== CYP97A3, Protein LUTEIN DEFICIENT 5, chloroplastic, Arabidopsis thaliana ==

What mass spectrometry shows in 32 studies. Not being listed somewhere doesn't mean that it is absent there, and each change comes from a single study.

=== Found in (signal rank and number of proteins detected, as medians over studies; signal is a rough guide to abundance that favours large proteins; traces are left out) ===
* rosette; no. 1000 of 3800 (3 studies, 730 to 1100)
* leaf; no. 1300 of 3200 (2 studies, 1300 to 1400)
* seedling; no. 1600 of 4700 (13 studies, middle half 1300 to 2300)
* shoot; no. 2100 of 4400 (5 studies, 1500 to 4000)
* whole plant; no. 2300 of 4600 (5 studies, 1700 to 3400)
* cultured cells; no. 2200 of 3500 (1 study)
* leaf epidermis; no. 2500 of 3700 (1 study)
* cell suspension culture; no. 2900 of 4800 (1 study)

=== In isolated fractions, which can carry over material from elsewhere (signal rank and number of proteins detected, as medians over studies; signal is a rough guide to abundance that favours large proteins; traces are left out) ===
* shoot, thylakoids; no. 610 of 2600 (1 study)
* chloroplasts; no. 900 of 3700 (1 study)

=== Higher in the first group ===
* clpc1 mutant vs wild type — seedlings of Arabidopsis thaliana Col-0 — 2.2-fold (n=3)
* gun1-101 clpc1 double mutant (20 days) vs wild type (11 days) — seedlings of Arabidopsis thaliana Col-0 — 2.5-fold (n=3)
* 24 h white light vs 0 h (etiolated) — whole seedlings of Arabidopsis thaliana Col-0 grown 3 days in the dark — 2.9-fold (n=3)
* 48 h white light vs 0 h (etiolated) — whole seedlings of Arabidopsis thaliana Col-0 grown 3 days in the dark — 4.3-fold (n=3)
* 72 h white light vs 0 h (etiolated) — whole seedlings of Arabidopsis thaliana Col-0 grown 3 days in the dark — 5.5-fold (n=3)
* 96 h white light vs 0 h (etiolated) — whole seedlings of Arabidopsis thaliana Col-0 grown 3 days in the dark — 5.3-fold (n=3)
* light-grown vs dark-grown — Arabidopsis thaliana cell suspension cultures — 2-fold (n=4)

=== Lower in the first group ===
* pNHP1 line vs wild type — leaves of 28-day-old Arabidopsis thaliana plants — 1.5-fold (n=3)
* pNHP2 line vs wild type — leaves of 28-day-old Arabidopsis thaliana plants — 1.7-fold (n=3)
* bpg2 mutant with heterozygous uS10c deletion vs wild type — 3-day-old Arabidopsis thaliana seedlings — 1.7-fold (n=3)
* 150 mM NaCl for 2 days vs untreated, in Col-0 — seedlings of Arabidopsis thaliana Col-0 — 2.3-fold (n=3)
* carbon starvation vs control with carbon — Arabidopsis thaliana Col-0 plants — quantified only in control (n=4)
* nitrogen starvation vs control with nitrogen — Arabidopsis thaliana Col-0 plants — 4.1-fold (n=4)
* nitrogen starvation vs control with nitrogen, in atg5 knockout — Arabidopsis thaliana plants — 8.5-fold (n=4)
* carbon starvation vs control with carbon, in atg7 knockout — Arabidopsis thaliana plants — quantified only in atg7 control (n=4); this study has 2 more such comparisons